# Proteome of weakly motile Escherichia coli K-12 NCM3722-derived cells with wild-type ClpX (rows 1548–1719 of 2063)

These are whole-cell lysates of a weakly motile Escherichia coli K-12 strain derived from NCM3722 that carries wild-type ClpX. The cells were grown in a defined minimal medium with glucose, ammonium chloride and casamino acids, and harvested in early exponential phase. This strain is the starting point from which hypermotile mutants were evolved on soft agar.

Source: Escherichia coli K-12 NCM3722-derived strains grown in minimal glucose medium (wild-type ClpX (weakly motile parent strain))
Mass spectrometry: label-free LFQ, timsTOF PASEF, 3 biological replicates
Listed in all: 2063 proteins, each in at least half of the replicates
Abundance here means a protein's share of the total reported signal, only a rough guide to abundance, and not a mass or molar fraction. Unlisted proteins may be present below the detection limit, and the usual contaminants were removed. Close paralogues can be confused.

rank,symbol,name,share (ppm),seen in
1548,yciF,Protein YciF,35,3/3
1549,AA953_RS17145(yegW),transcriptional regulator,34,3/3
1550,AA953_RS07945(aroM),protein AroM,34,3/3
1551,AA953_RS04710(nnr),carbohydrate kinase,34,3/3
1552,dtpA,Dipeptide and tripeptide permease A,34,3/3
1553,pqqU,Pyrroloquinoline quinone transporter,34,3/3
1554,AA953_RS20785(fucU),L-fucose mutarotase,34,2/3
1555,nlpE,Lipoprotein NlpE,34,3/3
1556,AA953_RS14800(nth),endonuclease III,34,3/3
1557,bdcR,HTH-type transcriptional repressor BdcR,34,3/3
1558,yfeY,Uncharacterized protein YfeY,34,3/3
1559,AA953_RS05820(yjjG),pyrimidine 5-nucleotidase YjjG,33,3/3
1560,AA953_RS21835(yghA),NAD(P)-dependent oxidoreductase,33,3/3
1561,AA953_RS02815(yifL),membrane protein,33,2/3
1562,maa,Maltose O-acetyltransferase,33,3/3
1563,AA953_RS08005(malZ),alpha-glycosidase,33,3/3
1564,AA953_RS06935(yaeP),hypothetical protein BW81_11950,32,3/3
1565,torR,TorCAD operon transcriptional regulatory protein TorR,32,3/3
1566,yfiB,Putative lipoprotein YfiB,32,3/3
1567,yafV,Omega-amidase YafV,32,3/3
1568,rsxG,Ion-translocating oxidoreductase complex subunit G,32,3/3
1569,dinJ,Antitoxin DinJ,32,3/3
1570,fes,Iron(III) enterobactin esterase,32,3/3
1571,yqgF,Putative pre-16S rRNA nuclease,32,3/3
1572,AA953_RS02615(ilvM),acetolactate synthase isozyme 2 small subunit,32,3/3
1573,AA953_RS12400(ycgN),UPF0153 family cysteine cluster protein,32,2/3
1574,recQ,ATP-dependent DNA helicase RecQ,32,3/3
1575,AA953_RS09930(AA953_RS09930),"enterobacteria phage lambda, ea8.5",32,2/3
1576,pdeR,Cyclic di-GMP phosphodiesterase PdeR,32,3/3
1577,malQ,4-alpha-glucanotransferase,32,3/3
1578,AA953_RS00225(rplW),Hypothetical protein c4086,31,2/3
1579,AA953_RS11930(plsX),phosphate acyltransferase,31,3/3
1580,AA953_RS22125(folB),dihydroneopterin aldolase,31,3/3
1581,hemD,Uroporphyrinogen-III synthase,31,3/3
1582,ydbH,Probable phospholipid transport protein YdbH,31,3/3
1583,AA953_RS14895(gloA),lactoylglutathione lyase,31,2/3
1584,AA953_RS06705(gluQ),glutamyl-Q tRNA(Asp) ligase,31,3/3
1585,AA953_RS07870(sbmA),peptide antibiotic transporter SbmA,31,3/3
1586,tap,Methyl-accepting chemotaxis protein IV,31,3/3
1587,AA953_RS22860(yrbL),hypothetical protein,31,3/3
1588,AA953_RS00575(dam),DNA adenine methylase,31,3/3
1589,galR,HTH-type transcriptional regulator GalR,30,3/3
1590,holA,DNA polymerase III subunit delta,30,3/3
1591,yegU,Uncharacterized protein YegU,30,3/3
1592,AA953_RS02935(rmuC),DNA recombination protein RmuC,30,3/3
1593,yhhM,Uncharacterized protein YhhM,30,3/3
1594,argC,N-acetyl-gamma-glutamyl-phosphate reductase,30,3/3
1595,AA953_RS18405(fadI),3-ketoacyl-CoA thiolase,30,3/3
1596,lolE,Lipoprotein-releasing system transmembrane protein LolE,30,3/3
1597,ycjW,Uncharacterized HTH-type transcriptional regulator YcjW,30,3/3
1598,patZ,Peptidyl-lysine N-acetyltransferase PatZ,30,3/3
1599,tsuB,Putative sulfur carrier protein TsuB,30,2/3
1600,traM,Relaxosome protein TraM,29,3/3
1601,AA953_RS01180(arsC),arsenate reductase,29,3/3
1602,AA953_RS01905(mutM),formamidopyrimidine-DNA glycosylase,29,3/3
1603,puuA,Gamma-glutamylputrescine synthetase PuuA,29,3/3
1604,ybhB,UPF0098 protein YbhB,29,3/3
1605,AA953_RS18000(menC),o-succinylbenzoate synthase,29,3/3
1606,AA953_RS04060(yjbJ),"stress-induced protein, UPF0337 family",29,3/3
1607,AA953_RS00970(rsmD),16S rRNA methyltransferase,29,3/3
1608,AA953_RS21865(yqhC),AraC family transcriptional regulator,29,3/3
1609,AA953_RS06075(nhaR),transcriptional regulator,29,3/3
1610,AA953_RS22795(mlaE),phospholipid ABC transporter permease,29,3/3
1611,ygjR,Uncharacterized oxidoreductase YgjR,29,3/3
1612,cho,Excinuclease cho,29,2/3
1613,AA953_RS05935(yjjX),non-canonical purine NTP phosphatase,29,3/3
1614,ampC,Beta-lactamase,29,3/3
1615,yhhW,"Quercetin 2,3-dioxygenase",29,3/3
1616,AA953_RS19830(yfjD),inner membrane protein%2C UPF0053 family,29,3/3
1617,AA953_RS02090(uhpA),DNA-binding response regulator,29,3/3
1618,AA953_RS12060(lolC),outer membrane-specific lipoprotein transporter subunit LolC,29,3/3
1619,AA953_RS06540(ampE),protein AmpE,29,3/3
1620,AA953_RS08315(acrR),transcriptional regulator,28,3/3
1621,mscM,Miniconductance mechanosensitive channel MscM,28,3/3
1622,AA953_RS07060(rnhA),"ribonuclease HI, degrades RNA of DNA-RNA hybrids",28,3/3
1623,ygeA,Broad specificity amino-acid racemase YgeA,28,3/3
1624,AA953_RS08285(ylaC),DUF1449 family inner membrane protein,28,3/3
1625,AA953_RS03260(fdhD),formate dehydrogenase accessory protein FdhD,28,3/3
1626,AA953_RS09135(dpiA),transcriptional regulator,28,3/3
1627,AA953_RS07900(iraP),anti-adapter protein IraP,28,2/3
1628,AA953_RS12425(nhaB),sodium:proton antiporter,28,3/3
1629,AA953_RS10255(AA953_RS10255),,28,3/3
1630,AA953_RS10605(deoR),DeoR family transcriptional regulator,28,3/3
1631,qorB,Quinone oxidoreductase 2,28,3/3
1632,AA953_RS19860(ratB),,28,3/3
1633,dgoR,Galactonate operon transcriptional repressor,27,3/3
1634,AA953_RS21265(sdhE),antitoxin CptB,27,3/3
1635,AA953_RS04830(ulaR),transcriptional regulator,27,3/3
1636,AA953_RS17955(arnB),UDP-4-amino-4-deoxy-L-arabinose--oxoglutarate aminotransferase,27,2/3
1637,trmO,tRNA (adenine(37)-N6)-methyltransferase,27,3/3
1638,AA953_RS14050(dosC),diguanylate cyclase,27,2/3
1639,yojI,ABC transporter ATP-binding/permease protein YojI,27,3/3
1640,AA953_RS02915(metR),trans-activator of metE and metH,27,3/3
1641,yciW,Uncharacterized protein YciW,27,3/3
1642,AA953_RS00915(livG),ABC transporter ATP-binding protein,27,3/3
1643,AA953_RS20755(ygdG),flap endonuclease-like protein,27,3/3
1644,metAS,Homoserine O-succinyltransferase,27,3/3
1645,waaJ,"Lipopolysaccharide 1,2-glucosyltransferase",27,3/3
1646,AA953_RS13185(mpaA),murein peptide amidase A,27,3/3
1647,AA953_RS23430(finO),fertility inhibition protein,27,3/3
1648,AA953_RS22475(agaR),DeoR family transcriptional regulator,27,3/3
1649,yehZ,Glycine betaine-binding protein YehZ,27,3/3
1650,kch,Voltage-gated potassium channel Kch,27,3/3
1651,AA953_RS22640(nlpI),lipoprotein NlpI,27,3/3
1652,yfhH,Uncharacterized HTH-type transcriptional regulator YfhH,27,3/3
1653,AA953_RS11695(ymdB),RNase III inhibitor,26,3/3
1654,AA953_RS22820(lptC),LPS export ABC transporter periplasmic protein LptC,26,3/3
1655,AA953_RS03460(cytR),transcriptional repressor CytR,26,3/3
1656,AA953_RS06270(rluA),RNA pseudouridine synthase,26,3/3
1657,nrdD,Anaerobic ribonucleoside-triphosphate reductase,26,3/3
1658,AA953_RS16335(fliA),RNA polymerase sigma factor FliA,26,3/3
1659,AA953_RS02955(tatA),preprotein translocase subunit SecA,26,3/3
1660,AA953_RS15020(ydhZ),uncharacterized protein b1675,26,3/3
1661,AA953_RS08870(cusR),DNA-binding response regulator,26,3/3
1662,AA953_RS03615(fabR),transcriptional regulator,26,2/3
1663,AA953_RS14760(cnu),nucleoid-associated protein,26,3/3
1664,sgrR,HTH-type transcriptional regulator SgrR,26,3/3
1665,moaD,Molybdopterin synthase sulfur carrier subunit,26,2/3
1666,yceM,Putative oxidoreductase YceM,26,3/3
1667,AA953_RS16005(znuC),Mn2+/Zn2+ABC transporter ATP-binding protein,26,3/3
1668,AA953_RS13050(puuR),transcriptional regulator,26,3/3
1669,cheB,Protein-glutamate methylesterase/protein-glutamine glutaminase,26,3/3
1670,yeaC,Uncharacterized protein YeaC,26,3/3
1671,AA953_RS12735(oppB),peptide ABC transporter permease,26,3/3
1672,hypE,Carbamoyl dehydratase HypE,26,3/3
1673,smrA,Probable DNA endonuclease SmrA,26,3/3
1674,ydiV,Putative anti-FlhC(2)FlhD(4) factor YdiV,25,3/3
1675,AA953_RS12550(hemA),glutamyl-tRNA reductase,25,3/3
1676,uxuR,Uxu operon transcriptional regulator,25,3/3
1677,AA953_RS11280(yccX),acylphosphatase,25,3/3
1678,AA953_RS13165(ycjF),TIGR01620 family protein,25,3/3
1679,rstB,Sensor protein RstB,25,3/3
1680,holD,DNA polymerase III subunit psi,25,3/3
1681,AA953_RS10375(ybhG),transporter,24,3/3
1682,AA953_RS11525(rutR),transcriptional regulator,24,3/3
1683,insH5,Transposase InsH for insertion sequence element IS5Y,24,3/3
1684,AA953_RS12865(btuR),"cob(I)yrinic acid a,c-diamide adenosyltransferase",24,2/3
1685,AA953_RS06855(ispU),UDP pyrophosphate synthase,24,3/3
1686,AA953_RS15345(chbB),"PTS sugar transporter subunit IIB, partial",24,2/3
1687,yiaC,Peptidyl-lysine N-acetyltransferase YiaC,24,2/3
1688,AA953_RS10720(artQ),arginine ABC transporter permease ArtQ,24,3/3
1689,cohE,Prophage repressor CohE,24,3/3
1690,AA953_RS07550(betT),choline transporter,24,2/3
1691,rluE,Ribosomal large subunit pseudouridine synthase E,24,2/3
1692,AA953_RS14580(dmsD),Tat proofreading chaperone DmsD,24,3/3
1693,AA953_RS18400(fadJ),fatty acid oxidation complex subunit alpha,24,2/3
1694,AA953_RS01360(bcsE),cellulose production protein,23,3/3
1695,AA953_RS10670(ybjN),negative regulator of motility,23,2/3
1696,holB,DNA polymerase III subunit delta',23,3/3
1697,AA953_RS15200(btuD),vitamin B12 import ATP-binding protein BtuD,23,2/3
1698,mutY,Adenine DNA glycosylase,23,2/3
1699,prlF,Antitoxin PrlF,23,3/3
1700,pheP,Phenylalanine-specific permease,23,3/3
1701,adeP,Adenine permease AdeP,23,3/3
1702,mraZ,Transcriptional regulator MraZ,23,3/3
1703,AA953_RS01325(yhjK),biofilm formation regulator HmsP,23,3/3
1704,AA953_RS02265(recF),DNA recombination protein RecF,23,3/3
1705,aidB,Putative acyl-CoA dehydrogenase AidB,23,3/3
1706,AA953_RS20710(yqcA),flavodoxin,23,2/3
1707,dinG,ATP-dependent DNA helicase DinG,23,3/3
1708,yhjG,AsmA family protein YhjG,23,3/3
1709,btuF,Vitamin B12-binding protein,22,3/3
1710,AA953_RS06500(coaE),dephospho-CoA kinase,22,3/3
1711,yigA,Uncharacterized protein YigA,22,3/3
1712,AA953_RS08475(ybbA),ABC transporter ATP-binding protein,22,3/3
1713,pdeL,Cyclic di-GMP phosphodiesterase PdeL,22,3/3
1714,pncA,Nicotinamidase,22,2/3
1715,AA953_RS12690(rssB),regulator of RpoS,22,3/3
1716,AA953_RS14720(uidR),transcriptional regulator,22,3/3
1717,AA953_RS16040(nudB),NUDIX pyrophosphatase,22,3/3
1718,ypfH,Esterase YpfH,22,3/3
1719,AA953_RS03780(rsd),regulator of sigma D,22,2/3